== Fjoh_0636, Peptidase S9, prolyl oligopeptidase active site domain protein in Flavobacterium johnsoniae [A5FM97] ==

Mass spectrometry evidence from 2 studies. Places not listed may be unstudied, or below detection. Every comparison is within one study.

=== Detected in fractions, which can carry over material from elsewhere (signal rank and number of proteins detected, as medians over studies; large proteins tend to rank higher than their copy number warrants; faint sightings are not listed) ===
• cultured cells, outer membrane  #120 of 1800 (1 study)
• cultured cells, soluble fraction  #150 of 2400 (1 study)
• cultured cells, culture medium  #110 of 1200 (1 study)
• cultured cells, membranes  #340 of 1800 (1 study)

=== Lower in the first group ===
• lolB1 deletion vs wild type [outer membrane fraction of Flavobacterium johnsoniae UW101 grown in CYE medium]: 3.3× (n=5)